== Acid phosphatase (phoC) in Klebsiella pneumoniae [A6T7R8] ==

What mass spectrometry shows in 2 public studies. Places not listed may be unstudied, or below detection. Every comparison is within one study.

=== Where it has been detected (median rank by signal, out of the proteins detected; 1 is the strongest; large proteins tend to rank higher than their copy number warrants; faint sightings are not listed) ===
  cultured cells | #520 of 1900 (2 studies, 150 to 890)

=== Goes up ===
  PaDBS1R1 (5.8 µmol/L) vs untreated, in sensitive strain — PaDBS1R1-sensitive Klebsiella pneumoniae grown in LB medium — 1.7-fold (n=3)

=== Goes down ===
  resistant vs sensitive strain, both grown with 5.8 µmol/L PaDBS1R1 — PaDBS1R1-resistant Klebsiella pneumoniae grown in LB medium vs PaDBS1R1-sensitive Klebsiella pneumoniae grown in LB medium — 1.9-fold (n=3)